MANF – Mesencephalic astrocyte-derived neurotrophic factor, Homo sapiens (entries 1 to 272 of 1088)

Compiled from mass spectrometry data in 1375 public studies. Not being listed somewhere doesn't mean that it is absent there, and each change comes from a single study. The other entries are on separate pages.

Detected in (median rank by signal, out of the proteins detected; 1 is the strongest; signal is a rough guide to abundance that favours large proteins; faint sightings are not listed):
chorionic villus | #52 of 680 (1 study)
double-positive cells | #230 of 5800 (1 study)
telencephalic organoids | #240 of 5900 (1 study)
astrocytes (Homo sapiens with Human immunodeficiency virus 1 with Severe acute respiratory syndrome coronavirus 2) | #240 of 5600 (1 study)
neurons | #260 of 5800 (1 study)
HBLAK cells | #170 of 2400 (1 study)
astrocytes (Homo sapiens with Severe acute respiratory syndrome coronavirus 2) | #280 of 5600 (1 study)
KMS-34 cells | #250 of 4700 (1 study)
AMO-1 cells | #230 of 3900 (2 studies, 140 to 330)
pericytes (Homo sapiens with Severe acute respiratory syndrome coronavirus 2) | #300 of 6500 (1 study)
bronchoalveolar lavage fluid (Homo sapiens with Severe acute respiratory syndrome coronavirus 2) | #100 of 720 (1 study)
BeWo b30 cells | #250 of 4000 (1 study)
RPMI-8226 cells | #280 of 4900 (3 studies, 230 to 390)
lymphoma cell lines | #390 of 9100 (1 study)
pericytes (Homo sapiens with Human immunodeficiency virus 1 with Severe acute respiratory syndrome coronavirus 2) | #360 of 6500 (1 study)
DKFZ-BT66 cells | #340 of 5700 (1 study)
IMR-90 cells | #390 of 7500 (1 study)
A375R cells | #350 of 5600 (1 study)
RC-K8 cells | #420 of 7800 (1 study)
MM.1S cells | #360 of 5600 (8 studies, middle half 250 to 730)
fibroblasts (Homo sapiens with human cytomegalovirus) | #390 of 6600 (1 study)
mature monocyte-derived dendritic cells | #310 of 3800 (1 study)
SK-N-SH cells (Homo sapiens with Severe acute respiratory syndrome coronavirus 2) | #360 of 4600 (1 study)
monocyte-derived mature dendritic cells (Homo sapiens with Human alphaherpesvirus 1) | #330 of 3900 (1 study)
monocyte-derived mature dendritic cells (Homo sapiens with Human alphaherpesvirus 2) | #330 of 3900 (1 study)
differentiated neural progenitor cells | #410 of 5900 (1 study)
mature monocyte-derived dendritic cells (Homo sapiens with human herpesvirus 1) | #330 of 3800 (1 study)
SW1990 cells | #450 of 7000 (1 study)
N/TERT keratinocytes | #370 of 4700 (1 study)
monocyte-derived mature dendritic cells | #340 of 3900 (1 study)
2-cell embryo | #420 of 6100 (1 study)
valve interstitial cells | #480 of 7600 (1 study)
bone marrow plasma cells | #390 of 4900 (2 studies, 240 to 550)
mature monocyte-derived dendritic cells (Homo sapiens with human herpesvirus 2) | #350 of 3800 (1 study)
iPSC-derived midbrain dopaminergic neurons | #460 of 6800 (2 studies, 440 to 480)
U1 cells (Homo sapiens with Human immunodeficiency virus 1) | #460 of 6400 (1 study)
myoblasts (Homo sapiens with Zika virus) | #330 of 3300 (1 study)
leukemic stem/progenitor cells | #520 of 7800 (1 study)
N/TERT-1 keratinocytes | #500 of 6900 (1 study)
gastric tumor stroma | #240 of 1500 (1 study)
germinal vesicle oocytes | #470 of 6000 (1 study)
bronchoalveolar lavage fluid | #260 of 1800 (3 studies, 120 to 1200)
platelets | #350 of 3100 (7 studies, 190 to 800)
Hs68 cells | #220 of 1200 (1 study)
SU-DIPGXIII cells | #340 of 2600 (1 study)
PC-3 cells | #540 of 6400 (9 studies, middle half 480 to 940)
Calu-3 cells | #590 of 7400 (2 studies, 340 to 840)
T-ALL cells | #490 of 4800 (2 studies, 340 to 640)
neural progenitor cells | #540 of 5700 (5 studies, 320 to 1700)
coronary artery endothelial cells | #450 of 3900 (4 studies, 370 to 560)
blood outgrowth endothelial cells | #660 of 8300 (1 study)
THP-1 cells (Homo sapiens with Mycobacterium marinum) | #400 of 3100 (1 study)
uterine fluid | #360 of 2400 (1 study)
ME-1 cells | #550 of 5800 (1 study)
neural stem cells | #660 of 8400 (2 studies, 370 to 960)
cortex-derived Silk-Ovarioids | #180 of 580 (1 study)
Merkel cell carcinoma xenograft tumor (Homo sapiens with Mus musculus) | #750 of 11000 (1 study)
osteoblasts | #620 of 7100 (1 study)
CuFi-5 cells | #450 of 3700 (1 study)
iPSC-derived endothelial cells | #610 of 6700 (1 study)
BEAS-2B cells | #540 of 5100 (2 studies, 460 to 620)
mesenchymal stem cells | #600 of 6300 (3 studies, 490 to 1100)
HUVEC | #600 of 6300 (6 studies, 440 to 900)
SH-SY5Y cells | #640 of 7100 (16 studies, middle half 390 to 1100)
intestinal organoid monolayers (Homo sapiens with microbial community) | #600 of 6300 (1 study)
KM12C cells | #630 of 6800 (1 study)
DKFZ-BT40 cells | #580 of 5600 (1 study)
HFFF2 cells (Homo sapiens with Human betaherpesvirus 5) | #630 of 6800 (1 study)
IMR-32 cells | #430 of 3200 (1 study)
neuroepithelial stem cells | #440 of 3200 (1 study)
BT40 cells | #530 of 4600 (1 study)
peripheral blood leukocytes | #490 of 4100 (1 study)
HMC3 cells | #700 of 8100 (2 studies, 260 to 1100)
LS180 cells | #810 of 11000 (1 study)
liver endothelial cells | #720 of 8400 (1 study)
U937 cells | #570 of 5400 (6 studies, 390 to 1100)
SD-1 cells | #590 of 5700 (1 study)
Calu-3 cells (Homo sapiens with Severe acute respiratory syndrome coronavirus 2) | #670 of 7400 (4 studies, 530 to 1600)
kidney tubular epithelial cells | #760 of 9200 (1 study)
pluripotent stem cells | #600 of 5600 (1 study)
iPSC-derived retinal pigment epithelium | #690 of 7600 (1 study)
microglia | #680 of 7200 (1 study)
internal thoracic artery endothelial cells | #440 of 3000 (1 study)
LP-1 cells | #720 of 8100 (1 study)
cancer cell lines | #670 of 6900 (2 studies, 530 to 810)
pericytes | #650 of 6500 (1 study)
HUVEC-CS cells | #620 of 5900 (1 study)
medulla-derived Silk-Ovarioids | #200 of 580 (1 study)
retinal pigment epithelium | #680 of 7100 (1 study)
hESC-derived organoids | #690 of 7200 (1 study)
GAMG cells | #680 of 7000 (2 studies, 580 to 780)
iPSC-derived astrocytes (Homo sapiens with JC polyomavirus) | #710 of 7600 (1 study)
Huh7 cells | #700 of 7300 (10 studies, middle half 640 to 900)
colorectal cancer organoids | #560 of 4600 (4 studies, 470 to 1400)
pancreatic stellate cells | #430 of 2600 (2 studies, 220 to 640)
HSMM-C3 cells | #540 of 4100 (1 study)
OMM2.5 cells | #490 of 3400 (1 study)
pancreatic β-like cell spheroids | #410 of 2400 (1 study)
H1944 cells | #440 of 2700 (1 study)
Huh7 cells (Homo sapiens with SARS coronavirus) | #680 of 6500 (1 study)
MKN45 cells | #420 of 2400 (1 study)
urothelial cells (Homo sapiens with BK polyomavirus) | #740 of 7500 (1 study)
NCI-H1650 cells | #500 of 3300 (1 study)
CD8+ CAR-T cells | #690 of 6400 (1 study)
stratum corneum | #510 of 3500 (1 study)
mobilized peripheral blood CD34+ cells | #790 of 8300 (1 study)
SUM159PT cells | #650 of 5600 (6 studies, 420 to 960)
EBC-1 cells | #610 of 5000 (2 studies, 250 to 980)
Huh7 cells (Homo sapiens with MERS coronavirus) | #720 of 6900 (1 study)
MM6 cells | #670 of 5900 (1 study)
urothelial cells | #760 of 7500 (1 study)
SK-MEL-28 cells | #730 of 7000 (2 studies, 590 to 880)
Ishikawa cells | #650 of 5400 (2 studies, 550 to 740)
Huh7 xenograft tumor (Homo sapiens with Mus musculus) | #590 of 4400 (1 study)
NT2 cells | #690 of 6100 (2 studies, 550 to 830)
cardiac endothelial cells | #810 of 8400 (1 study)
QH cells | #530 of 3500 (1 study)
jejunal enteroids | #730 of 6700 (1 study)
blood platelets | #450 of 2600 (4 studies, 280 to 530)
SK-N-BE(2)-C cells | #610 of 4700 (1 study)
dental pulp stem cells | #590 of 4400 (1 study)
OPM-2 cells | #810 of 8100 (1 study)
22Rv1 cells | #640 of 5100 (9 studies, middle half 330 to 890)
lung endothelial cells | #830 of 8500 (1 study)
U251 cells | #670 of 5400 (3 studies, 650 to 1000)
meibomian gland carcinoma cells | #560 of 3800 (1 study)
HEL92.1.7 cells | #700 of 5800 (1 study)
HFFF-TERT fibroblasts (Homo sapiens with Vaccinia virus) | #760 of 6900 (2 studies, 670 to 860)
granulosa cells | #580 of 4000 (4 studies, 400 to 1400)
HFFF-TERT fibroblasts | #760 of 6900 (2 studies, 660 to 870)
SaOS-2 cells | #680 of 5400 (2 studies, 640 to 710)
low-density neutrophils | #530 of 3200 (1 study)
low-grade serous ovarian carcinoma cell lines | #690 of 5500 (1 study)
brain endothelial cells | #860 of 8500 (1 study)
pancreatic duct-like organoids | #670 of 5200 (2 studies, 140 to 1200)
semen | #400 of 1800 (1 study)
articular chondrocytes | #800 of 7200 (1 study)
OCI cells | #500 of 2900 (1 study)
MD55A3 cells | #830 of 7700 (1 study)
macrophages | #590 of 3900 (1 study)
skin-derived mast cells | #600 of 4100 (1 study)
gastric cancer cell lines | #820 of 7500 (1 study)
LS174T cells | #650 of 4700 (2 studies, 640 to 660)
kidney endothelial cells | #880 of 8500 (1 study)
epidermal keratinocytes | #440 of 2100 (2 studies, 330 to 550)
SF188 cells | #500 of 2800 (1 study)
tumor pericytes | #720 of 5600 (1 study)
SK-N-SH cells | #560 of 3300 (1 study)
HK-2 cells (Homo sapiens with Severe acute respiratory syndrome coronavirus 2) | #640 of 4300 (1 study)
A375 cells | #730 of 5600 (16 studies, middle half 430 to 1000)
skin fibroblasts | #650 of 4400 (7 studies, 390 to 1200)
iPSC-derived myoblasts | #740 of 5700 (1 study)
SNU-C5 cells (Homo sapiens with Escherichia coli) | #930 of 9100 (1 study)
OCI-Ly1 cells | #870 of 7900 (1 study)
myoblasts | #510 of 2700 (2 studies, 310 to 700)
BJ fibroblasts | #490 of 2500 (1 study)
HCA2 fibroblasts | #440 of 2000 (1 study)
pancreatic ductal adenocarcinoma xenograft (Homo sapiens with Mus musculus) | #520 of 2800 (1 study)
SK-N-SH cells (Homo sapiens with Japanese encephalitis virus) | #560 of 3200 (1 study)
aortic endothelial cells | #780 of 6100 (2 studies, 760 to 790)
HFF-1 cells (Homo sapiens with Human betaherpesvirus 5) | #700 of 5100 (1 study)
SGBS preadipocytes | #500 of 2600 (1 study)
SW620 cells | #800 of 6500 (5 studies, 740 to 1100)
pancreatic tumor | #710 of 5100 (4 studies, 600 to 850)
PANC-1 and stellate cell co-culture | #470 of 2200 (1 study)
H4 cells | #720 of 5100 (1 study)
LS1034 cells | #890 of 7900 (1 study)
NT2-D1 cells | #700 of 4800 (1 study)
LPS141 cells | #820 of 6600 (1 study)
BE(2)-C cells | #740 of 5400 (2 studies, 690 to 800)
AGS cells | #740 of 5300 (3 studies, 570 to 900)
PL-21 cells | #770 of 5700 (1 study)
pancreas | #610 of 3600 (6 studies, 480 to 1900)
NCI-H2030 cells | #770 of 5600 (2 studies, 660 to 870)
lung adenocarcinoma cells | #860 of 7100 (2 studies, 290 to 1400)
gingival epithelial cells | #350 of 1100 (1 study)
Huh7 cells (Homo sapiens with Severe acute respiratory syndrome coronavirus 2) | #790 of 5900 (2 studies, 770 to 810)
differentiated SH-SY5Y cells | #380 of 1300 (1 study)
HBEC3-KT cells | #700 of 4600 (1 study)
pleura | #770 of 5500 (1 study)
synovial fibroblasts | #660 of 4100 (2 studies, 330 to 1000)
sweat | #320 of 920 (2 studies, 310 to 320)
Jurkat cells | #780 of 5600 (19 studies, middle half 680 to 1000)
RD cells (Homo sapiens with Enterovirus A71) | #530 of 2600 (1 study)
prostate cancer cells | #700 of 4500 (4 studies, 190 to 1100)
HepG2 cells | #800 of 5800 (21 studies, middle half 540 to 1000)
lung microvascular endothelial cells | #710 of 4600 (1 study)
cerebral organoids | #770 of 5400 (9 studies, middle half 620 to 1100)
SIG-M5 cells | #810 of 5800 (1 study)
prostate tumor xenograft | #410 of 1500 (1 study)
duodenum | #360 of 1200 (1 study)
dermal fibroblasts | #780 of 5300 (10 studies, middle half 540 to 850)
tumor-associated macrophages | #720 of 4700 (2 studies, 350 to 1100)
KM12SM cells | #870 of 6700 (1 study)
SW48 cells | #620 of 3400 (1 study)
MelJuSo cells | #760 of 5000 (2 studies, 620 to 890)
NCI-H660 cells | #1000 of 9500 (1 study)
aortic smooth muscle cells | #770 of 5300 (1 study)
SK-N-BE(2) cells | #870 of 6600 (2 studies, 620 to 1100)
Huh7 cells (Homo sapiens with Poliovirus) | #460 of 1800 (1 study)
SK-N-SH cells (Homo sapiens with West Nile virus) | #610 of 3200 (1 study)
endothelial colony forming cells | #980 of 8300 (1 study)
TEX cells | #890 of 6800 (1 study)
HCT-15 cells | #830 of 5900 (2 studies, 460 to 1200)
differentiated neurons | #620 of 3200 (1 study)
bronchial epithelial cells (Homo sapiens with Severe acute respiratory syndrome-related coronavirus) | #800 of 5400 (1 study)
iPSC-derived microglia | #880 of 6500 (3 studies, 560 to 890)
SU.86.86 cells | #970 of 7900 (1 study)
olfactory neuroepithelial cells | #590 of 2900 (1 study)
OCI-AML2 cells | #800 of 5200 (2 studies, 640 to 950)
SKM-1 cells | #860 of 6000 (1 study)
H1975 cells | #610 of 3000 (1 study)
Hep3B2.1-7 cells | #900 of 6600 (1 study)
SNU-C5 cells | #990 of 8000 (1 study)
U2OS cells | #820 of 5400 (17 studies, middle half 760 to 1000)
induced hepatocytes | #860 of 5900 (1 study)
MKL-1 cells (Homo sapiens with Merkel cell polyomavirus) | #700 of 3900 (1 study)
HMEC-1 cells | #650 of 3300 (1 study)
AC16 cells (Homo sapiens with Severe acute respiratory syndrome coronavirus 2) | #750 of 4400 (1 study)
LN-229 cells | #500 of 2000 (2 studies, 430 to 580)
RD cells | #1000 of 7700 (2 studies, 720 to 1300)
MOLM-13 cells | #870 of 5800 (3 studies, 490 to 930)
alveolar type 2 epithelial cells | #580 of 2600 (1 study)
A549-ACE2 cells (Homo sapiens with Severe acute respiratory syndrome-related coronavirus) | #860 of 5700 (1 study)
ERα-CALUX cells | #790 of 4700 (1 study)
HL-60 cells | #780 of 4600 (6 studies, 680 to 1700)
sperm | #660 of 3300 (8 studies, middle half 330 to 1200)
testicular peritubular cells | #580 of 2600 (2 studies, 380 to 780)
BJ-5ta cells | #920 of 6400 (1 study)
KARPAS-45 cells | #670 of 3400 (1 study)
bronchial epithelial cells (Homo sapiens with Severe acute respiratory syndrome coronavirus 2) | #840 of 5400 (1 study)
NCI-H1568 cells | #980 of 7200 (1 study)
OMM2.3 cells | #660 of 3300 (1 study)
U-87 MG cells | #830 of 5200 (4 studies, 270 to 1400)
pancreatic islets | #790 of 4700 (3 studies, 610 to 2000)
SK-MEL-147 cells | #1000 of 8000 (1 study)
H226 cells | #650 of 3100 (1 study)
ARPE-19 cells | #950 of 6600 (2 studies, 610 to 1300)
LNCaP cells | #820 of 5000 (8 studies, middle half 510 to 1200)
cultured cancer cells | #1100 of 8300 (1 study)
OV231 cells | #990 of 7200 (1 study)
CHLA-266 cells | #610 of 2700 (1 study)
glioblastoma cells | #830 of 5000 (6 studies, 600 to 2200)
Mono-Mac-6 cells | #910 of 6000 (1 study)
C3A cells | #690 of 3400 (1 study)
OVCAR-8 cells | #920 of 6000 (3 studies, 730 to 2500)
cervical squamous cell carcinoma cells | #940 of 6300 (1 study)
endothelial cells | #780 of 4300 (1 study)
DLD-1 cells | #770 of 4200 (8 studies, middle half 620 to 1100)
osteosarcoma cells | #1000 of 7100 (1 study)
hepatic stellate cells | #950 of 6400 (1 study)
intestine | #550 of 2200 (1 study)
head and neck squamous cell carcinoma tumor | #1100 of 9200 (1 study)
iPSC-derived dopaminergic neurons | #1100 of 8800 (1 study)
KGN cells | #760 of 4100 (3 studies, 380 to 800)
nasal mucosa | #750 of 4000 (1 study)
BT-549 cells | #920 of 5900 (4 studies, 710 to 1900)
bone marrow mesenchymal stromal cells | #840 of 4800 (2 studies, 800 to 870)
KG-1 cells | #940 of 6000 (1 study)
CD34+ hematopoietic stem/progenitor cells | #1000 of 7000 (1 study)
RPTEC/TERT1 cells | #700 of 3300 (2 studies, 580 to 820)
NB4 cells | #850 of 4900 (2 studies, 700 to 1000)
TT cells | #1100 of 8100 (1 study)
cartilage chondrocytes | #680 of 3100 (1 study)
astrocytes | #770 of 4000 (3 studies, 410 to 910)
SKOV3-IP1 cells | #970 of 6300 (1 study)
iPSC-derived neurons | #1000 of 6800 (6 studies, 510 to 2900)
HEL cells | #910 of 5500 (1 study)
SW480 and SW620 cells | #740 of 3700 (1 study)
RPE1 cells | #760 of 3800 (4 studies, 660 to 880)
skin organoid epidermis | #1000 of 7100 (1 study)
lymphoblastoid cells | #740 of 3600 (2 studies, 680 to 800)